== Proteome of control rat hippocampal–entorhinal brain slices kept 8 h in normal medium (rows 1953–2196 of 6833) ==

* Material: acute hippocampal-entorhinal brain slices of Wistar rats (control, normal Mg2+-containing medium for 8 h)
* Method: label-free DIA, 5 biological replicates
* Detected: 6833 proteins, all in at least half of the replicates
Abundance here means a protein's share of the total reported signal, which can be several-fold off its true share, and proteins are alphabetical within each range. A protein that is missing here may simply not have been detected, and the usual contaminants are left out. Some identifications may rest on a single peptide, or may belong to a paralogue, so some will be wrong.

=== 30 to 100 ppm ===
* A0A096MJS6 Lymphocyte antigen 6 family member E
* A0A8I6A817 Similar to tumor protein, translationally-controlled 1
* A0A8I6G5P0 Eukaryotic translation initiation factor 2 subunit beta
* A0A8I6GM43 Polysaccharide biosynthesis domain containing 1
* Abce1 ATP-binding cassette subfamily E member 1 [D3ZD23]
* Abhd12 Lysophosphatidylserine lipase ABHD12 [Q6AYT7]
* Acaa1a 3-ketoacyl-CoA thiolase A, peroxisomal [P21775]
* Acadl Long-chain specific acyl-CoA dehydrogenase, mitochondrial [P15650]
* Acot2 Acyl-coenzyme A thioesterase 2, mitochondrial [O55171]
* Acsl1 Long-chain-fatty-acid--CoA ligase 1 [P18163]
* Acsl3 Fatty acid CoA ligase Acsl3 [Q63151]
* Acss1 Acetyl-coenzyme A synthetase [D3ZZN3]
* Adam11 ADAM metallopeptidase domain 11 [A0A1W2Q6C2]
* Adcy6 Adenylate cyclase type 6 [Q03343]
* Adpgk ADP-dependent glucokinase [G3V784]
* Agap2 Arf-GAP with GTPase, ANK repeat and PH domain-containing protein 2 [Q8CGU4]
* Agfg1 Arf-GAP domain and FG repeat-containing protein 1 [Q4KLH5]
* Ajm1 Apical junction component 1 homolog [D3ZTF0]
* Akap13 A-kinase anchor protein 13 [F1M3G7]
* Akap2 A-kinase anchor protein 2 [Q5U301]
* Anxa2 Annexin A2 [Q07936]
* Anxa4 Annexin A4 [P55260]
* Ap3b1 AP-3 complex subunit beta [D3ZIF5]
* Ap3m1 AP-3 complex subunit mu-1 [P53676]
* Ap3s2 Adaptor-related protein complex 3 subunit sigma 2 [B0BNM6]
* Apex1 DNA repair nuclease/redox regulator APEX1 [P43138]
* App Amyloid-beta precursor protein [P08592]
* Arfgef2 Brefeldin A-inhibited guanine nucleotide-exchange protein 2 [Q7TSU1]
* Arl2 ADP-ribosylation factor-like protein 2 [O08697]
* Asah1 Acid ceramidase [Q6P7S1]
* Asic1 Acid-sensing ion channel 1 [P55926]
* Ass1 Argininosuccinate synthase [P09034]
* Atox1 Copper transport protein ATOX1 [Q9WUC4]
* Atp6ap2 Renin receptor [Q6AXS4]
* B0BNE7 Tetraspanin
* B1H264 TBC1 domain family, member 17
* B2RZB7 Small nuclear ribonucleoprotein Sm D1
* Bag6 Large proline-rich protein BAG6 [Q6MG49]
* Bcap31 B-cell receptor-associated protein [A0A0G2JXK2]
* Bckdha 2-oxoisovalerate dehydrogenase subunit alpha, mitochondrial [P11960]
* C19h1orf198 Similar to RIKEN cDNA 2310022B05 [D3ZY47]
* C2.1 Lamin C2 [P70482]
* C3 Complement C3 [P01026]
* Ca1 Carbonic anhydrase 1 [B0BNN3]
* Cacna1e Voltage-dependent R-type calcium channel subunit alpha-1E [Q07652]
* Cacng8 Voltage-dependent calcium channel gamma-8 subunit [Q8VHW5]
* Cad CAD protein [A0A8I5ZMM2]
* Ccdc136 Coiled-coil domain-containing 136 [D4AAR7]
* Cdc42ep4 CDC42 effector protein (Rho GTPase binding) 4 (Predicted), isoform CRA_a [B1WC33]
* Cdh11 Cadherin 11 [F1MAH6]
* Cep170b Centrosomal protein 170B [D4A1G8]
* Chmp5 Charged multivesicular body protein 5 [Q4QQV8]
* Chordc1 Cysteine and histidine-rich domain-containing protein 1 [D4A4T9]
* Chp1 Calcineurin B homologous protein 1 [P61023]
* Cmpk2 Cytidine/uridine monophosphate kinase 2 [D3ZC63]
* Cntn2 Contactin-2 [P22063]
* Comt Catechol O-methyltransferase [P22734]
* Copz1 Coatomer subunit zeta [A0A8I6A7F9]
* Cpq Carboxypeptidase Q [Q6IRK9]
* Csde1 Cold shock domain-containing protein E1 [P18395]
* Ctnnd2 Catenin delta-2 [O35116]
* Cyb5a Cytochrome b5 [P00173]
* Dag1 Dystroglycan 1 [F1M8K0]
* Ddhd2 DDHD domain-containing 2 [A0A8I6AUM0]
* Ddx17 RNA helicase [E9PT29]
* Dgkb Diacylglycerol kinase beta [P49621]
* Dip2a Disco-interacting protein 2 homolog A [F1LZ43]
* Dip2b Disco-interacting protein 2 homolog B [A0A0G2JY22]
* Dlgap2 Disks large-associated protein 2 [P97837]
* Dlgap4 Disks large-associated protein 4 [P97839]
* Dnajc3 DnaJ homolog subfamily C member 3 [Q9R0T3]
* Dock3 Dedicator of cyto-kinesis 3 [F1M4N6]
* Dtnb Dystrobrevin beta [P84060]
* Eci1 Enoyl-CoA delta isomerase 1, mitochondrial [P23965]
* Eif3a Eukaryotic translation initiation factor 3 subunit A [Q1JU68]
* Eif3d Eukaryotic translation initiation factor 3 subunit D [Q6AYK8]
* Eipr1 EARP and GARP complex-interacting protein 1 [Q5PPK9]
* Elavl3 ELAV-like protein [A0A8I6ATM0]
* Elmo2 Engulfment and cell motility 2 [G3V982]
* Eloc Elongin-C [P83941]
* Eml1 Echinoderm microtubule-associated protein-like 1 [Q4V8C3]
* Ephb3 Receptor protein-tyrosine kinase [D3ZH39]
* Ephx2 Bifunctional epoxide hydrolase 2 [P80299]
* Erbb3 Receptor tyrosine-protein kinase erbB-3 [Q62799]
* Erlin2 Erlin-2 [B5DEH2]
* Etf1 Eukaryotic peptide chain release factor subunit 1 [Q5U2Q7]
* F1M227 Ubiquitin-conjugating enzyme E2 variant 1
* F1M6V8 Striatin 4
* F7F5P9 G3BP stress granule assembly factor 2
* Fam184a Family with sequence similarity 184, member A [F1LW90]
* Farsa Phenylalanine--tRNA ligase alpha subunit [Q505J8]
* Fbxl16 F-box/LRR-repeat protein 16 [Q5MJ12]
* Fbxo22 F-box protein 22 [Q32Q88]
* Fdxr NADPH:adrenodoxin oxidoreductase, mitochondrial [P56522]
* Fermt2 FERM domain-containing kindlin 2 [A0A8I6G699]
* Fhit Bis(5'-adenosyl)-triphosphatase [Q9JIX3]
* Flna Filamin A [A0A8I5ZV49]
* Gaa Lysosomal alpha-glucosidase [Q6P7A9]
* Gak Cyclin-G-associated kinase [P97874]
* Gclc Glutamate--cysteine ligase catalytic subunit [P19468]
* Gfus GDP-L-fucose synthase [G3V762]
* Glrx5 Glutaredoxin 5 [D4ADD7]
* Gmpr GMP reductase 1 [Q9Z244]
* Gmpr2 GMP reductase [Q5FVP6]
* Gng13 G protein gamma domain-containing protein [G3V8Y0]
* Gng5 Guanine nucleotide-binding protein G(I)/G(S)/G(O) subunit gamma-5 [P63219]
* Gng7 Guanine nucleotide-binding protein G(I)/G(S)/G(O) subunit gamma-7 [P43425]
* Gpc1 Glypican-1 [P35053]
* Gripap1 GRIP1-associated protein 1 [Q9JHZ4]
* Grm5 Metabotropic glutamate receptor 5 [P31424]
* Hdac11 Hdac11 protein [B2GUW3]
* Hdac6 Histone deacetylase 6 [D3ZVD8]
* Hdgfl2 Hepatoma-derived growth factor-related protein 2 [Q925G1]
* Hint3 Adenosine 5'-monophosphoramidase HINT3 [Q8K3P7]
* Hmgb3 High mobility group box 3 [F7EWK1]
* Homer3 Homer protein homolog 3 [Q9Z2X5]
* Hsdl2 Hydroxysteroid dehydrogenase-like protein 2 [Q4V8F9]
* Hspb1 Heat shock protein beta-1 [P42930]
* Hycc2 Family with sequence similarity 126, member B [A0A8I5ZT89]
* Ipcef1 Interactor protein for cytohesin exchange factors 1 [Q80VL0]
* Ipo9 Importin 9 [D4A857]
* Itgb8 Integrin beta [A0A0G2JVU1]
* Itih3 Inter-alpha-trypsin inhibitor heavy chain H3 [Q63416]
* Itsn1 Intersectin-1 [Q9WVE9]
* Kcnab1 Voltage-gated potassium channel subunit beta-1 [P63144]
* Khdrbs1 KH domain-containing, RNA-binding, signal transduction-associated protein 1 [Q91V33]
* Kif21a Kinesin family member 21A [D3ZCG2]
* Kit Mast/stem cell growth factor receptor [Q63116]
* Lamb2 Laminin subunit beta-2 [P15800]
* Lars1 Leucine--tRNA ligase [Q5PPJ6]
* Lgals1 Galectin-1 [P11762]
* Llgl1 Lethal(2) giant larvae protein homolog 1 [Q8K4K5]
* LOC134480579 60S ribosomal protein L21 [D3ZPN7]
* Lrba LPS-responsive beige-like anchor protein [A0A0G2JYR4]
* Lrrc4b Leucine-rich repeat-containing protein 4B [P0CC10]
* Lsm12 LSM12 homolog [A0A8I6GM11]
* Luzp2 Leucine zipper protein 2 [A0A1W2Q6D6]
* Lypla1 Acyl-protein thioesterase 1 [P70470]
* Mblac2 Metallo-beta-lactamase domain-containing 2 [D4A249]
* Mdp1 Magnesium-dependent phosphatase 1 [D4A4U3]
* Mpp1 55 kDa erythrocyte membrane protein [Q6F6B2]
* Mpp3 MAGUK p55 subfamily member 3 [O88954]
* Msn Moesin [O35763]
* Mta3 Metastasis-associated 1 family, member 3 [A0A8I5ZYK6]
* Mtmr1 Phosphatidylinositol-3,5-bisphosphate 3-phosphatase [A0A8I5Y1D5]
* Mtor Serine/threonine-protein kinase mTOR [P42346]
* Myh14 Myosin heavy chain 14 [F1LNF0]
* Myo1d Unconventional myosin-Id [Q63357]
* Naca Nascent polypeptide-associated complex subunit alpha [M0R9L0]
* Naga Alpha-N-acetylgalactosaminidase [Q66H12]
* Ndrg1 Protein NDRG1 [Q6JE36]
* Ngef Ephexin-1 [Q5BKC9]
* Nisch Nischarin [Q4G017]
* Nln Neurolysin, mitochondrial [P42676]
* Nmral1 NmrA-like family domain-containing protein 1 [P86172]
* Nomo1 Nodal modulator 1 [D3ZSA9]
* Nqo1 NAD(P)H dehydrogenase [quinone] 1 [P05982]
* Nucb1 Nucleobindin-1 [Q63083]
* O88321 26S proteasome non-ATPase regulatory subunit 4
* Osbp Oxysterol-binding protein [D4A9D8]
* Pafah1b3 Platelet-activating factor acetylhydrolase IB subunit alpha1 [O35263]
* Pak3 Serine/threonine-protein kinase PAK 3 [Q62829]
* Parp8 Poly [ADP-ribose] polymerase [F1M9T2]
* Pcca Propionyl-CoA carboxylase alpha chain, mitochondrial [P14882]
* Pdcd5 Programmed cell death 5 [D4ADF5]
* Pdk1 [Pyruvate dehydrogenase (acetyl-transferring)] kinase isozyme 1, mitochondrial [Q63065]
* Pfas Phosphoribosylformylglycinamidine synthase [D4AB17]
* Pfdn2 Prefoldin subunit 2 [B0BN18]
* Pfdn6 H2-K region expressed gene 2, rat orthologue [Q6MGC4]
* Plcl2 Phosphoinositide phospholipase C [F1M324]
* Plgrkt Plasminogen receptor (KT) [D4ACN8]
* Pllp Plasmolipin [P47987]
* Pnpo Pyridoxine-5'-phosphate oxidase [O88794]
* Pon2 Serum paraoxonase/arylesterase 2 [Q6AXM8]
* Ppp2r5d Serine/threonine-protein phosphatase 2A 56 kDa regulatory subunit [A0A8I6A6K6]
* Prpf19 Pre-mRNA-processing factor 19 [Q9JMJ4]
* Prpf8 Pre-mRNA processing factor 8, isoform CRA_a [G3V6H2]
* Prune2 Protein prune homolog 2 [Q5BJR4]
* Psd PH and SEC7 domain-containing protein 1 [Q9ESQ7]
* Psmd9 26S proteasome non-ATPase regulatory subunit 9 [Q9WTV5]
* Ptges2 Prostaglandin E synthase 2 [D4AE56]
* Ptn Pleiotrophin [P63090]
* Ptprn2 Receptor-type tyrosine-protein phosphatase N2 [Q63475]
* Q62706 Nonmuscle myosin heavy chain-B
* Qki KH domain-containing RNA-binding protein QKI [Q91XU1]
* Rab33b RAB33B, member RAS oncogene family [F1LW77]
* Rab3gap2 Rab3 GTPase-activating protein non-catalytic subunit [Q5U1Z0]
* Rbm14 RCG48334, isoform CRA_e [M0R9Q1]
* Rbx1 cullin-RING-type E3 NEDD8 transferase [A0A0G2JUC8]
* Rexo2 Oligoribonuclease, mitochondrial [Q5U1X1]
* Rpl32 Large ribosomal subunit protein eL32 [P62912]
* Ryr1 Ryanodine receptor 1 [F1LMY4]
* Ryr2 Ryanodine receptor 2 [B0LPN4]
* Scai Protein SCAI [A0A8I6GB80]
* Scn1b Sodium channel regulatory subunit beta-1 [Q00954]
* Sema4a RCG62756, isoform CRA_a [F7F3I7]
* Serinc1 Serine incorporator 1 [Q7TNK0]
* Sgtb Small glutamine-rich tetratricopeptide repeat-containing protein beta [Q80W98]
* Slc30a9 Zinc transporter 9 [A0A8I5ZUD8]
* Slc44a2 Choline transporter-like protein 2 [B4F795]
* Slk STE20-like serine/threonine-protein kinase [O08815]
* Smurf1 E3 ubiquitin-protein ligase [A0A0G2K612]
* Snta1 Syntrophin, alpha 1 [A0A8J8Y1B9]
* Sort1 Sortilin [O54861]
* Spag9 Sperm-associated antigen 9 [A0A0G2K6E8]
* Spr Sepiapterin reductase [P18297]
* Srp72 Signal recognition particle subunit SRP72 [F7FFH0]
* Ssr1 Translocon-associated protein subunit alpha [Q7TPJ0]
* Ssrp1 FACT complex subunit SSRP1 [Q04931]
* Stam Signal transducing adaptor molecule [B5DF55]
* Stxbp5l Syntaxin-binding protein 5L [D3ZU84]
* Syt3 Synaptotagmin III [B1AC44]
* Tbca Tubulin-specific chaperone A [Q6PEC1]
* Tenm4 Teneurin transmembrane protein 4 [A0A8I6A180]
* Tf Serotransferrin [P12346]
* Them6 Protein THEM6 [Q5XIE1]
* Timm13 Mitochondrial import inner membrane translocase subunit Tim13 [P62076]
* Timm8a Mitochondrial import inner membrane translocase subunit Tim8 A [Q9WVA1]
* Tjp1 Tight junction protein ZO-1 [A0A0G2K2P5]
* Tm9sf2 Transmembrane 9 superfamily member 2 [Q66HG5]
* Tmem121b Transmembrane protein 121B [M0R697]
* Tmem163 Transmembrane protein 163 [A9CMA6]
* Tmem167a Protein kish [D3ZKR8]
* Tnpo3 Transportin 3 [A0A8I6G251]
* Tom1 Target of myb1 homolog (Chicken) [Q5XI21]
* Top1 DNA topoisomerase 1 [Q9WUL0]
* Trim9 E3 ubiquitin-protein ligase TRIM9 [Q91ZY8]
* Trio Triple functional domain protein [F1M0Z1]
* Triqk Triple QxxK/R motif-containing protein [Q5EB66]
* Ttc7b Tetratricopeptide repeat domain 7B [A0A8I6A7F1]
* Ttll12 Tubulin tyrosine ligase-like 12 [D4A1Q9]
* Tusc2 Tumor suppressor 2, mitochondrial calcium regulator [D3Z8Q5]
* Txn2 Thioredoxin, mitochondrial [P97615]
* Txndc17 Thioredoxin domain-containing protein 17 [B0K010]
* U2surp U2 snRNP-associated SURP domain-containing [A0A8I5ZXP5]
* Uchl3 Ubiquitin carboxyl-terminal hydrolase isozyme L3 [Q91Y78]
* Usp20 Ubiquitin carboxyl-terminal hydrolase [D3ZLQ8]
* Vkorc1l1 Vitamin K epoxide reductase complex subunit 1-like protein 1 [Q6TEK3]
* Vps51 Vacuolar protein sorting-associated protein 51 homolog [F1M4I4]
* Wdfy1 WD repeat and FYVE domain-containing 1 [A0A0G2K3L8]
* Wdr77 Methylosome protein WDR77 [Q4QR85]
* Wipf3 WAS/WASL-interacting protein family member 3 [Q9Z0G8]
* Zfp638 Zinc finger protein 638 [D4A0U3]
* ZNF418 Zinc finger protein 418 [D3ZVT0]